# Aedes aegypti 5580008 Peptidase C1A papain C-terminal domain-containing protein

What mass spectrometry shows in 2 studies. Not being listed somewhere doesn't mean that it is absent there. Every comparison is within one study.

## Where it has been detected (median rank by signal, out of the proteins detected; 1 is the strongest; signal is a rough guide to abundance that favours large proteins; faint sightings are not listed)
embryo (Aedes aegypti with Wolbachia pipientis)	rank 140 of 1000 (1 study)
midgut	rank 790 of 2900 (1 study)

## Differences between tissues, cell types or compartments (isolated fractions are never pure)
early embryo vs testis [Aedes aegypti]: quantified only in embryo (n=3)